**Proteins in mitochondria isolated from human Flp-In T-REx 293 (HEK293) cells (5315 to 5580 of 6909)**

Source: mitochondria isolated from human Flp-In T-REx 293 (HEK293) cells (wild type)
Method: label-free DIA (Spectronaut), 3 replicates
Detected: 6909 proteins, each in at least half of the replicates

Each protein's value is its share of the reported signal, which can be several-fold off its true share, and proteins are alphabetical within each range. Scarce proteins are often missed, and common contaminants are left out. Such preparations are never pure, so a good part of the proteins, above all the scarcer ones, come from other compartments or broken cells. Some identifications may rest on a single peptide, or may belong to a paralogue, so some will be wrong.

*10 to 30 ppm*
ADGRV1 (Adhesion G-protein coupled receptor V1) [annotated in: cell membrane and cell projection]
ADI1 (Acireductone dioxygenase) [annotated in: cytoplasm and nucleus]
AFAP1 (Actin filament-associated protein 1) [annotated in: cytoplasm and cytoskeleton]
AGO2 (Protein argonaute-2) [annotated in: cytoplasm and p-body]
AKAP13 (A-kinase anchor protein 13) [annotated in: cytoplasm and cytosol]
ALKBH7 (Alpha-ketoglutarate-dependent dioxygenase alkB homolog 7, mitochondrial) [annotated in: mitochondrion]
ANK1 (Ankyrin-1) [annotated in: cytoplasm and cytoskeleton]
ANKRD13C (Ankyrin repeat domain-containing protein 13C) [annotated in: endoplasmic reticulum]
ANKRD27 (Ankyrin repeat domain-containing protein 27) [annotated in: early endosome and late endosome]
ANKRD54 (Ankyrin repeat domain-containing protein 54) [annotated in: nucleus and cytoplasm]
ARFGEF3 (Brefeldin A-inhibited guanine nucleotide-exchange protein 3) [annotated in: cytoplasm and cytoplasmic vesicle]
ARHGAP26 (Rho GTPase-activating protein 26) [annotated in: endosome membrane and cytoplasm]
ARSK (Arylsulfatase K) [annotated in: secreted and lysosome]
ASCC1 (Activating signal cointegrator 1 complex subunit 1) [annotated in: nucleus]
ASPSCR1 (Tether containing UBX domain for GLUT4) [annotated in: endomembrane system and endoplasmic reticulum]
ATAT1 (Alpha-tubulin N-acetyltransferase 1) [annotated in: cytoplasm and membrane]
ATF6 (Cyclic AMP-dependent transcription factor ATF-6 alpha) [annotated in: endoplasmic reticulum and Golgi]
ATRX (Transcriptional regulator ATRX) [annotated in: nucleus and chromosome]
AVEN (Cell death regulator Aven) [annotated in: endomembrane system]
BECN1 (Beclin-1) [annotated in: cytoplasm and Golgi]
BLOC1S5 (Biogenesis of lysosome-related organelles complex 1 subunit 5)
BLTP3B (Bridge-like lipid transfer protein family member 3B) [annotated in: cytoplasm and cytosol]
BNIP3 (BCL2/adenovirus E1B 19 kDa protein-interacting protein 3) [annotated in: mitochondrion]
BRCC3 (Lys-63-specific deubiquitinase BRCC36) [annotated in: nucleus and cytoplasm]
C15orf39 (Uncharacterized protein C15orf39)
C9orf40 (Uncharacterized protein C9orf40)
CABLES2 (CDK5 and ABL1 enzyme substrate 2)
CCDC28B (Coiled-coil domain-containing protein 28B) [annotated in: cytoplasm and cytoskeleton]
CCM2 (Cerebral cavernous malformations 2 protein) [annotated in: cytoplasm]
CDC73 (Parafibromin) [annotated in: nucleus]
CDK17 (Cyclin-dependent kinase 17)
CDK5RAP2 (CDK5 regulatory subunit-associated protein 2) [annotated in: cytoplasm and cytoskeleton]
CDK9 (Cyclin-dependent kinase 9) [annotated in: nucleus and cytoplasm]
CEP128 (Centrosomal protein of 128 kDa) [annotated in: cytoplasm and cytoskeleton]
CEP192 (Centrosomal protein of 192 kDa) [annotated in: cytoplasm and cytoskeleton]
CGNL1 (Cingulin-like protein 1) [annotated in: cell junction and tight junction]
CHSY3 (Chondroitin sulfate synthase 3) [annotated in: Golgi]
CLCN5 (H(+)/Cl(-) exchange transporter 5) [annotated in: Golgi and endosome membrane]
CLCN6 (H(+)/Cl(-) exchange transporter 6) [annotated in: late endosome membrane]
CLK3 (Dual specificity protein kinase CLK3) [annotated in: nucleus and cytoplasm]
CMTR1 (Cap-specific mRNA (nucleoside-2'-O-)-methyltransferase 1) [annotated in: nucleus]
CNOT6L (CCR4-NOT transcription complex subunit 6-like) [annotated in: cytoplasm and nucleus]
CNST (Consortin) [annotated in: cell membrane and Golgi]
COG2 (Conserved oligomeric Golgi complex subunit 2) [annotated in: Golgi]
COL4A6 (Collagen alpha-6(IV) chain) [annotated in: secreted and extracellular space]
COPS7B (COP9 signalosome complex subunit 7b) [annotated in: cytoplasm and nucleus]
CR2 (Complement receptor type 2) [annotated in: cell membrane]
CTDSPL2 (CTD small phosphatase-like protein 2)
CUL4A (Cullin-4A)
CZIB (CXXC motif containing zinc binding protein)
DDX31 (ATP-dependent DNA helicase DDX31) [annotated in: nucleus and nucleolus]
DDX54 (ATP-dependent RNA helicase DDX54) [annotated in: nucleus and nucleolus]
DENND10 (DENN domain-containing protein 10) [annotated in: late endosome]
DNAJC17 (DnaJ homolog subfamily C member 17) [annotated in: cytoplasm and nucleus]
DNAJC21 (DnaJ homolog subfamily C member 21) [annotated in: cytoplasm and nucleus]
DNTTIP1 (Deoxynucleotidyltransferase terminal-interacting protein 1) [annotated in: nucleus]
DPP3 (Dipeptidyl peptidase 3) [annotated in: cytoplasm and cytosol]
DTNB (Dystrobrevin beta) [annotated in: cytoplasm and postsynaptic density]
DTX3L (E3 ubiquitin-protein ligase DTX3L) [annotated in: cytoplasm and nucleus]
DUS2 (tRNA-dihydrouridine(20) synthase [NAD(P)+]-like) [annotated in: cytoplasm and endoplasmic reticulum]
DZIP3 (E3 ubiquitin-protein ligase DZIP3) [annotated in: cytoplasm]
EEFSEC (Selenocysteine-specific elongation factor) [annotated in: cytoplasm and nucleus]
EIF2AK3 (Eukaryotic translation initiation factor 2-alpha kinase 3) [annotated in: endoplasmic reticulum]
ELOA (Elongin-A) [annotated in: nucleus]
ELOVL2 (Very long chain fatty acid elongase 2) [annotated in: endoplasmic reticulum]
ERN1 (Serine/threonine-protein kinase/endoribonuclease IRE1) [annotated in: endoplasmic reticulum]
FAM114A2 (Protein FAM114A2)
FAM174A (Membrane protein FAM174A) [annotated in: membrane]
FAM83G (Protein FAM83G) [annotated in: cytoplasm and cytosol]
FAT3 (Protocadherin Fat 3) [annotated in: membrane]
FAT4 (Protocadherin Fat 4) [annotated in: membrane]
FBLN1 (Fibulin-1) [annotated in: secreted and extracellular space]
FKTN (Ribitol-5-phosphate transferase FKTN) [annotated in: Golgi and cytoplasm]
FLT4 (Vascular endothelial growth factor receptor 3) [annotated in: cell membrane and cytoplasm]
FNBP1 (Formin-binding protein 1) [annotated in: cytoplasm and cytoskeleton]
FRAS1 (Extracellular matrix organizing protein FRAS1) [annotated in: cell membrane]
FRYL (Protein furry homolog-like)
FZD1 (Frizzled-1) [annotated in: cell membrane]
GAK (Cyclin-G-associated kinase) [annotated in: cytoplasm and perinuclear region]
GALNT10 (Polypeptide N-acetylgalactosaminyltransferase 10) [annotated in: Golgi]
GALNT4 (Polypeptide N-acetylgalactosaminyltransferase 4) [annotated in: Golgi]
GFUS (GDP-L-fucose synthase)
GPATCH11 (G patch domain-containing protein 11) [annotated in: chromosome and centromere]
GPATCH4 (G patch domain-containing protein 4)
GPATCH8 (G patch domain-containing protein 8)
GRAMD2B (GRAM domain-containing protein 2B)
GRK5 (G protein-coupled receptor kinase 5) [annotated in: cytoplasm and nucleus]
GTF2H2/GTF2H2C (General transcription factor IIH subunit 2) [annotated in: nucleus]
HIRIP3 (HIRA-interacting protein 3) [annotated in: nucleus]
HMCES (Abasic site processing protein HMCES) [annotated in: chromosome]
HNRNPLL (Heterogeneous nuclear ribonucleoprotein L-like)
HOXA10 (Homeobox protein Hox-A10) [annotated in: nucleus]
HPS6 (BLOC-2 complex member HPS6) [annotated in: microsome membrane and cytoplasm]
HVCN1 (Voltage-gated hydrogen channel 1) [annotated in: cell membrane and apical cell membrane]
HYCC2 (Hyccin 2) [annotated in: cytoplasm and cytosol]
IFIT5 (Interferon-induced protein with tetratricopeptide repeats 5) [annotated in: cell projection and ruffle membrane]
IL6ST (Interleukin-6 receptor subunit beta) [annotated in: cell membrane and secreted]
IMP4 (U3 small nucleolar ribonucleoprotein protein IMP4) [annotated in: nucleus and nucleolus]
ITPKA (Inositol-trisphosphate 3-kinase A) [annotated in: cytoplasm and cytoskeleton]
KAT7 (Histone acetyltransferase KAT7) [annotated in: nucleus and chromosome]
KIAA1217 (Sickle tail protein homolog) [annotated in: cytoplasm and cytoskeleton]
KIF13B (Kinesin-like protein KIF13B) [annotated in: cytoplasm and cytoskeleton]
KIF21A (Kinesin-like protein KIF21A) [annotated in: cytoplasm and cytoskeleton]
KIF7 (Kinesin-like protein KIF7) [annotated in: cell projection and cilium]
KNSTRN (Small kinetochore-associated protein) [annotated in: nucleus and chromosome]
LARGE1 (Xylosyl- and glucuronyltransferase LARGE1) [annotated in: Golgi]
LIMCH1 (LIM and calponin homology domains-containing protein 1) [annotated in: cytoplasm and cytoskeleton]
LRIG1 (Leucine-rich repeats and immunoglobulin-like domains protein 1) [annotated in: cell membrane]
LRIG3 (Leucine-rich repeats and immunoglobulin-like domains protein 3) [annotated in: cell membrane and cytoplasmic vesicle membrane]
LRP2 (Low-density lipoprotein receptor-related protein 2) [annotated in: apical cell membrane and endosome lumen]
MAPK9 (Mitogen-activated protein kinase 9) [annotated in: cytoplasm and nucleus]
MDGA1 (MAM domain-containing glycosylphosphatidylinositol anchor protein 1) [annotated in: cell membrane]
METTL13 (eEF1A lysine and N-terminal methyltransferase) [annotated in: cytoplasm and nucleus]
MFSD14B (Hippocampus abundant transcript-like protein 1) [annotated in: membrane]
MGAT4A (Alpha-1,3-mannosyl-glycoprotein 4-beta-N-acetylglucosaminyltransferase A) [annotated in: Golgi and secreted]
MICAL2 ([F-actin]-monooxygenase MICAL2) [annotated in: nucleus and cytoplasm]
MICAL3 ([F-actin]-monooxygenase MICAL3) [annotated in: cytoplasm and cell cortex]
MLLT1 (Protein ENL) [annotated in: nucleus]
MMAA (Methylmalonic aciduria type A protein, mitochondrial) [annotated in: mitochondrion and cytoplasm]
MMADHC (Cobalamin trafficking protein CblD) [annotated in: cytoplasm and mitochondrion]
NBN (Nibrin) [annotated in: nucleus and chromosome]
NELFA (Negative elongation factor A) [annotated in: nucleus]
NEMF (Ribosome quality control complex subunit NEMF) [annotated in: cytoplasm and cytosol]
NEXN (Nexilin) [annotated in: cytoplasm and cytoskeleton]
NOL6 (Nucleolar protein 6) [annotated in: nucleus and nucleolus]
NOL7 (U3 small nucleolar RNA-associated protein NOL7) [annotated in: nucleus and nucleolus]
NOP14 (Nucleolar protein 14) [annotated in: nucleus and nucleolus]
NPNT (Nephronectin) [annotated in: secreted and extracellular space]
NRBF2 (Nuclear receptor-binding factor 2) [annotated in: nucleus and cytoplasm]
NSMCE3 (Non-structural maintenance of chromosomes element 3 homolog) [annotated in: cytoplasm and nucleus]
NSUN3 (tRNA (cytosine(34)-C(5))-methyltransferase, mitochondrial) [annotated in: mitochondrion]
NXN (Nucleoredoxin) [annotated in: cytoplasm and cytosol]
NXPE3 (NXPE family member 3) [annotated in: secreted]
OBSL1 (Obscurin-like protein 1) [annotated in: cytoplasm and cytoskeleton]
ODF2 (Outer dense fiber protein 2) [annotated in: cytoplasm and cytoskeleton]
OFD1 (Centriole and centriolar satellite protein OFD1) [annotated in: cytoplasm and cytoskeleton]
ORC4 (Origin recognition complex subunit 4) [annotated in: nucleus]
ORMDL2 (ORM1-like protein 2) [annotated in: endoplasmic reticulum]
OSBPL10 (Oxysterol-binding protein-related protein 10) [annotated in: cytoplasm and cytoskeleton]
OSGEP (tRNA N6-adenosine threonylcarbamoyltransferase) [annotated in: cytoplasm and nucleus]
OTUD4 (OTU domain-containing protein 4) [annotated in: cytoplasm and nucleus]
OTUD5 (OTU domain-containing protein 5) [annotated in: nucleus]
OTUD7B (OTU domain-containing protein 7B) [annotated in: cytoplasm and nucleus]
PACS1 (Phosphofurin acidic cluster sorting protein 1) [annotated in: Golgi]
PANK4 (4'-phosphopantetheine phosphatase) [annotated in: cytoplasm]
PAPOLA (Poly(A) polymerase alpha) [annotated in: cytoplasm and nucleus]
PAQR3 (Progestin and adipoQ receptor family member 3) [annotated in: Golgi]
PARP2 (Poly [ADP-ribose] polymerase 2) [annotated in: nucleus and chromosome]
PAXBP1 (PAX3- and PAX7-binding protein 1) [annotated in: nucleus]
PCDH19 (Protocadherin-19) [annotated in: cell membrane]
PCLAF (PCNA-associated factor) [annotated in: nucleus and cytoplasm]
PCSK6 (Proprotein convertase subtilisin/kexin type 6) [annotated in: secreted and endoplasmic reticulum]
PDCD11 (Protein RRP5 homolog) [annotated in: nucleus and nucleolus]
PDP1 ([Pyruvate dehydrogenase [acetyl-transferring]]-phosphatase 1, mitochondrial) [annotated in: mitochondrion]
PDPK1 (3-phosphoinositide-dependent protein kinase 1) [annotated in: cytoplasm and nucleus]
PEA15 (Astrocytic phosphoprotein PEA-15) [annotated in: cytoplasm]
PEAK1 (Inactive tyrosine-protein kinase PEAK1) [annotated in: cytoplasm and cytoskeleton]
PGAP6 (Post-GPI attachment to proteins factor 6) [annotated in: cell membrane and lysosome]
PKD2 (Polycystin-2) [annotated in: cell projection and cilium membrane]
PLEKHA8 (Pleckstrin homology domain-containing family A member 8) [annotated in: Golgi and membrane]
POLA2 (DNA polymerase alpha subunit B) [annotated in: nucleus]
POLD3 (DNA polymerase delta subunit 3) [annotated in: cytoplasm and nucleus]
POLE3 (DNA polymerase epsilon subunit 3) [annotated in: nucleus]
POLR1E (DNA-directed RNA polymerase I subunit RPA49) [annotated in: nucleus and nucleolus]
POLR2A (DNA-directed RNA polymerase II subunit RPB1) [annotated in: nucleus and cytoplasm]
POLR2G (DNA-directed RNA polymerase II subunit RPB7) [annotated in: nucleus]
POPDC1 (Popeye domain-containing protein 1) [annotated in: lateral cell membrane and cell junction]
POU3F2 (POU domain, class 3, transcription factor 2) [annotated in: nucleus]
PPAN (Suppressor of SWI4 1 homolog) [annotated in: nucleus and nucleolus]
PPCS (Phosphopantothenate--cysteine ligase)
PPIP5K2 (Inositol hexakisphosphate and diphosphoinositol-pentakisphosphate kinase 2) [annotated in: cytoplasm and cytosol]
PPM1F (Protein phosphatase 1F)
PPP1R15B (Protein phosphatase 1 regulatory subunit 15B)
PPP6R3 (Serine/threonine-protein phosphatase 6 regulatory subunit 3) [annotated in: cytoplasm and nucleus]
PRIM1 (DNA primase small subunit)
PRKD3 (Serine/threonine-protein kinase D3) [annotated in: cytoplasm and membrane]
PROM1 (Prominin-1) [annotated in: apical cell membrane and cell projection]
PTPN3 (Tyrosine-protein phosphatase non-receptor type 3) [annotated in: cell membrane and cytoplasm]
PTX3 (Pentraxin-related protein PTX3) [annotated in: secreted]
QSOX1 (Sulfhydryl oxidase 1) [annotated in: Golgi and secreted]
RAB3GAP1 (Rab3 GTPase-activating protein catalytic subunit) [annotated in: cytoplasm and endoplasmic reticulum]
RABEP1 (Rab GTPase-binding effector protein 1) [annotated in: cytoplasm and early endosome]
RASA2 (Ras GTPase-activating protein 2) [annotated in: cytoplasm and perinuclear region]
RBM34 (RNA-binding protein 34) [annotated in: nucleus and nucleolus]
REXO4 (RNA exonuclease 4) [annotated in: nucleus and nucleolus]
RGS10 (Regulator of G-protein signaling 10) [annotated in: cytoplasm and cytosol]
RHOQ (Rho-related GTP-binding protein RhoQ) [annotated in: cytoplasm and cell membrane]
RIOK1 (Serine/threonine-protein kinase RIO1) [annotated in: cytoplasm and cytosol]
RMC1 (Regulator of MON1-CCZ1 complex) [annotated in: lysosome and late endosome membrane]
RNASEH2B (Ribonuclease H2 subunit B) [annotated in: nucleus]
RPAP2 (Putative RNA polymerase II subunit B1 CTD phosphatase RPAP2) [annotated in: cytoplasm and nucleus]
RPF2 (Ribosome production factor 2 homolog) [annotated in: nucleus and nucleolus]
RTN2 (Reticulon-2) [annotated in: endoplasmic reticulum and sarcoplasmic reticulum membrane]
RXYLT1 (Ribitol-5-phosphate xylosyltransferase 1) [annotated in: Golgi]
SAMD8 (Sphingomyelin synthase-related protein 1) [annotated in: endoplasmic reticulum]
SCAF8 (SR-related and CTD-associated factor 8) [annotated in: nucleus]
SDC3 (Syndecan-3) [annotated in: cell membrane]
SECISBP2 (Selenocysteine insertion sequence-binding protein 2) [annotated in: nucleus and mitochondrion]
SEMA4C (Semaphorin-4C) [annotated in: postsynaptic density membrane and cytoplasmic vesicle]
SEPTIN3 (Neuronal-specific septin-3) [annotated in: cytoplasm and cytoskeleton]
SESN2 (Sestrin-2) [annotated in: cytoplasm]
SIPA1L1 (Signal-induced proliferation-associated 1-like protein 1) [annotated in: cytoplasm and cytoskeleton]
SKA3 (Spindle and kinetochore-associated protein 3) [annotated in: cytoplasm and cytoskeleton]
SLC12A6 (Solute carrier family 12 member 6) [annotated in: cell membrane and basolateral cell membrane]
SLC27A6 (Long-chain fatty acid transport protein 6) [annotated in: cell membrane and sarcolemma]
SLC43A1 (Large neutral amino acids transporter small subunit 3) [annotated in: cell membrane and apical cell membrane]
SLC45A3 (Solute carrier family 45 member 3) [annotated in: membrane]
SLC9B2 (Sodium/hydrogen exchanger 9B2) [annotated in: cell membrane and mitochondrion]
SMPD2 (Sphingomyelin phosphodiesterase 2) [annotated in: cell membrane]
SORL1 (Sortilin-related receptor) [annotated in: Golgi and endosome membrane]
SPAG1 (Sperm-associated antigen 1) [annotated in: cytoplasm and dynein axonemal particle]
SPATA20 (Spermatogenesis-associated protein 20) [annotated in: secreted]
SPICE1 (Spindle and centriole-associated protein 1) [annotated in: cytoplasm and cytoskeleton]
SPIRE1 (Protein spire homolog 1) [annotated in: cytoplasm and cytoskeleton]
SREBF1 (Sterol regulatory element-binding protein 1) [annotated in: endoplasmic reticulum and Golgi]
SREBF2 (Sterol regulatory element-binding protein 2) [annotated in: endoplasmic reticulum and Golgi]
SS18 (Protein SSXT) [annotated in: nucleus]
ST3GAL2 (CMP-N-acetylneuraminate-beta-galactosamide-alpha-2,3-sialyltransferase 2) [annotated in: Golgi and secreted]
STAT3 (Signal transducer and activator of transcription 3) [annotated in: cytoplasm and nucleus]
STC2 (Stanniocalcin-2) [annotated in: secreted]
STEAP1 (STEAP1 protein) [annotated in: endosome membrane and cell membrane]
STEEP1 (STING ER exit protein) [annotated in: cytoplasm and endoplasmic reticulum]
STK3 (Serine/threonine-protein kinase 3) [annotated in: cytoplasm and nucleus]
STRBP (Spermatid perinuclear RNA-binding protein) [annotated in: cytoplasm]
SWAP70 (Switch-associated protein 70) [annotated in: cytoplasm and cell membrane]
SYNE3 (Nesprin-3) [annotated in: nucleus and rough endoplasmic reticulum]
TCF25 (Ribosome quality control complex subunit TCF25) [annotated in: nucleus and cytoplasm]
TEX10 (Testis-expressed protein 10) [annotated in: nucleus and nucleoplasm]
TFIP11 (Tuftelin-interacting protein 11) [annotated in: cytoplasm and nucleus]
THOP1 (Thimet oligopeptidase) [annotated in: cytoplasm]
TLCD1 (TLC domain-containing protein 1) [annotated in: cell membrane]
TMEM219 (Insulin-like growth factor-binding protein 3 receptor) [annotated in: cell membrane]
TMEM248 (Transmembrane protein 248) [annotated in: membrane]
TNPO2 (Transportin-2) [annotated in: cytoplasm and nucleus]
TOM1L2 (TOM1-like protein 2)
TRAF4 (TNF receptor-associated factor 4) [annotated in: cytoplasm and nucleus]
TRAFD1 (TRAF-type zinc finger domain-containing protein 1)
TRAPPC13 (Trafficking protein particle complex subunit 13)
TRRAP (Transformation/transcription domain-associated protein) [annotated in: nucleus]
TSC1 (Hamartin) [annotated in: lysosome and cytoplasm]
TSC22D3 (TSC22 domain family protein 3) [annotated in: cytoplasm and nucleus]
TSEN15 (tRNA-splicing endonuclease subunit Sen15) [annotated in: nucleus and nucleolus]
TSKU (Tsukushi) [annotated in: secreted]
TXNDC9 (Thioredoxin domain-containing protein 9) [annotated in: cytoplasm and nucleus]
UAP1 (UDP-N-acetylhexosamine pyrophosphorylase) [annotated in: cytoplasm and cytosol]
UBA5 (Ubiquitin-like modifier-activating enzyme 5) [annotated in: cytoplasm and nucleus]
UBA6 (Ubiquitin-like modifier-activating enzyme 6)
UBE2Q1 (Ubiquitin-conjugating enzyme E2 Q1) [annotated in: nucleus and cell projection]
UBE3A (Ubiquitin-protein ligase E3A) [annotated in: cytoplasm and nucleus]
UBR4 (E3 ubiquitin-protein ligase UBR4) [annotated in: cytoplasm and cytoskeleton]
ULK1 (Serine/threonine-protein kinase ULK1) [annotated in: cytoplasm and cytosol]
UNC5C (Netrin receptor UNC5C) [annotated in: cell membrane and cell surface]
URB1 (Nucleolar pre-ribosomal-associated protein 1) [annotated in: nucleus and nucleolus]
USP16 (Ubiquitin carboxyl-terminal hydrolase 16) [annotated in: nucleus and cytoplasm]
USP46 (Ubiquitin carboxyl-terminal hydrolase 46) [annotated in: cytoplasm]
WASHC2A (WASH complex subunit 2A) [annotated in: early endosome membrane and cell membrane]
WASHC4 (WASH complex subunit 4) [annotated in: early endosome]
WDR13 (WD repeat-containing protein 13) [annotated in: nucleus]
WDR7 (WD repeat-containing protein 7)
XPC (DNA repair protein complementing XP-C cells) [annotated in: nucleus and chromosome]
YIPF2 (Protein YIPF2) [annotated in: Golgi and late endosome membrane]
ZC3H18 (Zinc finger CCCH domain-containing protein 18) [annotated in: nucleus]
ZCCHC17 (Zinc finger CCHC domain-containing protein 17) [annotated in: nucleus and nucleolus]
ZDHHC6 (Palmitoyltransferase ZDHHC6) [annotated in: endoplasmic reticulum]
ZNF146 (Zinc finger protein OZF) [annotated in: nucleus]
ZNF385A (Zinc finger protein 385A) [annotated in: cytoplasm and nucleus]